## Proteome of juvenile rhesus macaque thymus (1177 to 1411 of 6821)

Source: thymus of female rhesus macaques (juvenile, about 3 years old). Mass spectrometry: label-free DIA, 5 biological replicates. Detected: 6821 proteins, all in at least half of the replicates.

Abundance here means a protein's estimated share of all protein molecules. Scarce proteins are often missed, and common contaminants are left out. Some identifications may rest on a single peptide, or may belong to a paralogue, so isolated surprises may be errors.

- Antigen peptide transporter 1 (EGK_14765): 48 ppm
- RNA-binding protein RO60 (TROVE2): 48 ppm
- Marker of proliferation Ki-67 (MKI67): 48 ppm
- Integrin beta (ITGB2): 48 ppm
- F7BA07: 48 ppm
- Glutathione S-transferase kappa (GSTK1): 48 ppm
- F6R8A7: 48 ppm, seen in 4 of 5
- Glycine--tRNA ligase (GARS1): 48 ppm
- A0A1D5Q1D2: 48 ppm
- A0A1D5R0K1: 48 ppm
- Ubiquitin protein ligase E3 component n-recognin 4 (UBR4): 47 ppm
- A0A1D5QGW4: 47 ppm
- RRM domain-containing protein (EGK_00996): 47 ppm
- A0A1D5R4A9: 47 ppm
- Protein S100 (S100A8): 47 ppm
- A0A1D5QGA4: 47 ppm
- Cyclin dependent kinase 1 (CDK1): 47 ppm
- A0A1D5R5M1: 47 ppm
- Activator of 90 kDa heat shock protein ATPase homolog 1 (AHSA1): 47 ppm
- Selenide, water dikinase 1 (SEPHS1): 47 ppm
- Desmocollin 2 (DSC2): 47 ppm
- Alpha-1-antichymotrypsin (SERPINA3): 47 ppm
- Protein Dr1 (FNBP1L): 47 ppm
- NEDD8-conjugating enzyme UBC12 (UBE2M): 47 ppm
- Programmed cell death protein 6 (AHRR): 47 ppm
- Tissue alpha-L-fucosidase (FUCA1): 47 ppm
- Peptidase S1 domain-containing protein (EGK_18077): 47 ppm
- Serine hydroxymethyltransferase (SHMT2): 47 ppm
- WD40 repeat-containing protein SMU1 (SMU1): 46 ppm
- F6U3G9: 46 ppm
- Calcium-transporting ATPase (ATP2A2): 46 ppm
- F6XVV5: 46 ppm
- Probable ATP-dependent RNA helicase DDX46 (DDX46): 46 ppm
- Poly(U)-binding-splicing factor PUF60 (PUF60): 46 ppm
- Proteasome subunit beta (PSMB8): 46 ppm
- Eosinophil peroxidase (EPX): 46 ppm
- Transcription factor A, mitochondrial (TFAM): 46 ppm
- F7FM98: 46 ppm
- Caveolae associated protein 2 (CAVIN2): 46 ppm
- Dolichyl-diphosphooligosaccharide--protein glycosyltransferase subunit 2 (RPN2): 46 ppm
- MHC class II antigen (MAMU-DPA): 46 ppm
- NADH dehydrogenase [ubiquinone] 1 alpha subcomplex subunit 5 (NDUFA5): 46 ppm
- Caldesmon isoform 5 (CALD1): 46 ppm
- C-type lectin domain family 3 member B (CLEC3B): 46 ppm
- Programmed cell death 10 (PDCD10): 45 ppm
- Pinin (PNN): 45 ppm
- A0A1D5QDE4: 45 ppm
- Gamma-adducin isoform b (ADD3): 45 ppm
- Prolyl endopeptidase (PREP): 45 ppm
- Plasma protease C1 inhibitor (SERPING1): 45 ppm
- Bifunctional glutamate/proline--tRNA ligase (EPRS): 45 ppm
- 26S proteasome non-ATPase regulatory subunit 1 (PSMD1): 45 ppm
- Nuclear pore complex protein Nup50 (NUP50): 45 ppm
- Isoleucine--tRNA ligase, cytoplasmic (IARS): 45 ppm
- F6VGI4: 45 ppm
- C-terminal-binding protein 1 (CTBP1): 45 ppm
- BRI3-binding protein (BRI3BP): 45 ppm
- A1 protein (Mamu-A): 45 ppm
- ETS domain-containing protein Elk-1 (LOC114672301): 45 ppm
- Arginine--tRNA ligase, cytoplasmic (EGK_17110): 45 ppm
- A0A1D5QX89: 45 ppm
- F6SCE9: 45 ppm
- DNA excision repair protein ERCC-6-like (ERCC6L): 45 ppm
- PRA1 family protein (PRAF2): 45 ppm
- F7ERJ8: 45 ppm
- Protein transport protein SEC23 (SEC23A): 44 ppm
- peptidylprolyl isomerase (FKBP1A): 44 ppm
- A0A1D5RL54: 44 ppm
- Lymphocyte cytosolic protein 2 (LCP2): 44 ppm
- Endoplasmic reticulum-Golgi intermediate compartment protein (ERGIC1): 44 ppm
- A0A1D5QUZ8: 44 ppm
- Peroxiredoxin-like 2A (PRXL2A): 44 ppm
- 3-hydroxyisobutyrate dehydrogenase (HIBADH): 44 ppm
- F7G8J6: 44 ppm
- Eukaryotic translation initiation factor 3 subunit A (EIF3A): 44 ppm
- Nuclear pore membrane glycoprotein 210 (NUP210): 44 ppm
- T-cell surface glycoprotein CD4 (CD4): 44 ppm
- Valine--tRNA ligase (VARS1): 44 ppm
- Protein phosphatase 1 regulatory subunit 1B (PPP1R1B): 44 ppm
- BolA-like protein 2 (BOLA2): 44 ppm
- Acetyl-coenzyme A synthetase (ACSS1): 44 ppm
- A0A1D5RL49: 44 ppm
- Atypical kinase COQ8A, mitochondrial (COQ8A): 44 ppm
- F7E6W4: 44 ppm, seen in 4 of 5
- A0A1D5R708: 43 ppm
- Glutamate receptor (GRIN3B): 43 ppm
- Guided entry of tail-anchored proteins factor 3, ATPase (GET3): 43 ppm
- F6WLV7: 43 ppm
- WW domain binding protein 2 (WBP2): 43 ppm
- RNA helicase (EIF4A2): 43 ppm
- A0A1D5QGI9: 43 ppm
- Aspartyl aminopeptidase (EGK_04825): 43 ppm
- Mitogen-activated protein kinase (MAPK3): 43 ppm
- ATPase family gene 2 protein homolog A (AFG2A): 43 ppm
- NADH-ubiquinone oxidoreductase chain 5 (ND5): 43 ppm
- A0A1D5Q2L0: 43 ppm
- F7D9J7: 43 ppm
- F6T0Z6: 43 ppm
- F6X927: 43 ppm
- A0A1D5Q7J2: 43 ppm
- Vacuolar ATPase assembly integral membrane protein VMA21 (VMA21): 43 ppm
- Methionine--tRNA ligase, cytoplasmic (MARS1): 43 ppm
- A0A1D5R8E2: 43 ppm
- Phosphoserine aminotransferase (PSAT1): 43 ppm
- Proteasome subunit beta (PSMB7): 43 ppm
- Basement membrane-specific heparan sulfate proteoglycan core protein (HSPG2): 43 ppm
- A0A1D5QTZ1: 43 ppm
- Actin related protein 1A (ACTR1A): 43 ppm
- Peptidyl-prolyl cis-trans isomerase (PPIL1): 43 ppm
- GMP synthase [glutamine-hydrolyzing] (GMPS): 43 ppm
- A0A1D5QLH9: 42 ppm
- F7GVF3: 42 ppm
- Laminin subunit beta-2 (LAMB2): 42 ppm
- Crk-like protein (CRKL): 42 ppm
- Mitochondrial amidoxime reducing component 2 (MARC2): 42 ppm
- Ral transcription factor IIA subunit 1 (GTF2A1): 42 ppm
- A0A1D5R4E3: 42 ppm
- Ganglioside GM2 activator (GM2A): 42 ppm
- Very-long-chain enoyl-CoA reductase (TECR): 42 ppm
- CCHC-type domain-containing protein (EGK_04008): 42 ppm
- PDGFA associated protein 1 (PDAP1): 42 ppm
- Ubiquitin-like domain-containing CTD phosphatase 1 (UBLCP1): 42 ppm
- Ribonuclease (RNASEH2A): 42 ppm
- Biphenyl hydrolase like (BPHL): 42 ppm
- Dr1-associated corepressor (EGK_05989): 41 ppm
- A0A1D5QQM1: 41 ppm
- Haloacid dehalogenase-like hydrolase domain-containing protein 2 (HDHD2): 41 ppm
- Basic leucine zipper and W2 domains 1 (BZW1): 41 ppm
- Eukaryotic translation initiation factor 3 subunit D (EIF3D): 41 ppm
- A0A1D5RBX7: 41 ppm
- F7GWD7: 41 ppm
- A0A1D5QUF4: 41 ppm
- Serine/threonine-protein kinase mTOR (EGK_00225): 41 ppm
- Sorbin and SH3 domain containing 2 (SORBS2): 41 ppm
- Clusterin (CLU): 41 ppm
- Plasma cell-induced resident endoplasmic reticulum protein (MZB1): 41 ppm
- Terminal uridylyl transferase 7 (TUT7): 41 ppm
- Replication factor C subunit 4 (RFC4): 41 ppm
- Histidine triad nucleotide-binding protein 1 (HINT1): 41 ppm
- NADH-ubiquinone oxidoreductase chain 6 (ND6): 41 ppm
- Dipeptidyl peptidase 3 (DPP3): 41 ppm
- Antigen peptide transporter 2 (EGK_14763): 41 ppm
- DNA-dependent protein kinase catalytic subunit (EGK_18912): 41 ppm
- Ubiquitin carboxyl-terminal hydrolase 7 (USP7): 41 ppm
- Core-binding factor subunit beta (CBFB): 41 ppm
- Cytochrome c oxidase subunit 7C, mitochondrial (COX7C): 41 ppm
- A0A1D5RH63: 41 ppm
- Lectin, mannose binding 1 (LMAN1): 41 ppm
- A0A1D5RF77: 40 ppm
- Aminopeptidase (ERAP1): 40 ppm
- A0A1D5QH55: 40 ppm
- RAS related (RRAS): 40 ppm
- Histocompatibility minor 13 (HM13): 40 ppm
- Glutamine synthetase (GLUL): 40 ppm
- Glutamine--tRNA ligase (QARS1): 40 ppm
- Tyrosine-protein kinase (ZAP70): 40 ppm
- MHC class II antigen (Mamu-DQB1): 40 ppm
- Oxysterol-binding protein (OSBPL2): 40 ppm
- A0A1D5Q5J0: 40 ppm
- F6QL03: 40 ppm
- A0A1D5RGJ9: 40 ppm
- Bromodomain containing 4 (BRD4): 40 ppm
- Small ribosomal subunit protein eS10 (EGK_02871): 40 ppm
- cAMP responsive element binding protein 1 (CREB1): 40 ppm
- Rho GTPase activating protein 31 (ARHGAP31): 40 ppm
- E2 ubiquitin-conjugating enzyme (UBE2E1): 40 ppm
- Ras-related protein Rab-21 (RAB21): 40 ppm
- Calcium-transporting ATPase (ATP2A3): 40 ppm
- Mitochondrial adenyl nucleotide antiporter SLC25A24 (SLC25A24): 40 ppm
- MICOS complex subunit (APOOL): 40 ppm
- Sidoreflexin (SFXN1): 40 ppm
- cAMP-dependent protein kinase (PRKACB): 40 ppm
- Hsp90 co-chaperone Cdc37 (CDC37): 40 ppm
- A0A1D5Q105: 40 ppm
- Sepiapterin reductase (SPR): 39 ppm
- A0A1D5QHI0: 39 ppm
- Mitochondrial carrier triple repeat protein 1 (SLC25A51): 39 ppm
- dCTP pyrophosphatase 1 (DCTPP1): 39 ppm
- ADP-sugar pyrophosphatase (NUDT5): 39 ppm
- Malectin (MLEC): 39 ppm
- RNA binding motif protein 10 (RBM10): 39 ppm
- Chromobox 5 (CBX5): 39 ppm
- F7EEB8: 39 ppm
- Anti-quaternary epitope monoclonal antibody heavy chain (F1D882): 39 ppm
- Immunglobulin light chain variable region (A0A0H4LHJ3): 39 ppm, seen in 4 of 5
- small monomeric GTPase (EGK_19765): 39 ppm
- Thioredoxin domain-containing protein 17 (TXNDC17): 39 ppm
- Thymidylate kinase (DTYMK): 39 ppm
- F6SI36: 39 ppm
- Malic enzyme (ME2): 39 ppm
- Glutathione S-transferase omega (GSTO1): 39 ppm
- Transmembrane 9 superfamily member (TM9SF3): 39 ppm
- A0A1D5QRF5: 39 ppm
- Guanine nucleotide-binding protein G(s) subunit alpha (LOC694289): 39 ppm
- Protein BRICK1 (BRK1): 39 ppm
- A0A1D5RGD0: 39 ppm
- Coiled-coil domain containing 50 (CCDC50): 39 ppm
- I2CYY2: 39 ppm
- Cathelicidin antimicrobial peptide (CAMP): 38 ppm
- B-cell receptor-associated protein (BCAP31): 38 ppm
- LRP chaperone MESD (MESD): 38 ppm
- F7HCD8: 38 ppm
- A0A1D5Q8U3: 38 ppm
- Demidefensin-3 (Q9GLR2): 38 ppm
- Omega-amidase NIT2 (NIT2): 38 ppm
- NCK associated protein 1 like (NCKAP1L): 38 ppm
- Hormone-sensitive lipase (EGK_10683): 38 ppm
- Serine/threonine-protein kinase 26 (STK26): 38 ppm
- RNA-binding protein 25 (RBM25): 38 ppm
- Prefoldin subunit 1 (PFDN1): 38 ppm
- Thioredoxin domain-containing protein 5 (EGK_14453): 38 ppm
- Chromodomain-helicase-DNA-binding protein 4 (CHD4): 38 ppm
- Elongin-C (ELOC): 38 ppm
- Ubiquitin-like protein ISG15 (ISG15): 38 ppm
- Transmembrane emp24 domain-containing protein 9 (TMED9): 38 ppm
- Replication factor C subunit 2 (RFC2): 38 ppm
- Coatomer subunit beta' (EGK_12054): 38 ppm
- Echinoderm microtubule-associated protein-like 4 (EGK_05273): 38 ppm
- A0A1D5Q3N7: 38 ppm
- A0A1D5R644: 38 ppm
- T-cell surface antigen CD2 (CD2): 38 ppm
- Hypoxia up-regulated protein 1 (HYOU1): 38 ppm
- Alpha-1-acid glycoprotein (ORM1): 38 ppm
- Acetyl-CoA acetyltransferase 2 (ACAT2): 38 ppm
- Tubulin beta chain (TUBB4A): 38 ppm
- Short/branched chain specific acyl-CoA dehydrogenase, mitochondrial (ACADSB): 38 ppm
- Lymphoid enhancer binding factor 1 (LEF1): 38 ppm
- Collagen alpha-1(XVIII) chain isoform 2 (COL18A1): 38 ppm
- ATP synthase peripheral stalk subunit F6, mitochondrial (ATP5PF): 38 ppm
- N-acetyl-D-glucosamine kinase (NAGK): 38 ppm
- ATP-dependent DNA helicase (RECQL): 38 ppm
- Deoxycytidine kinase (DCK): 38 ppm
- Ena/VASP-like protein (EVL): 38 ppm
- F6W1J6: 38 ppm
- F6QDA6: 38 ppm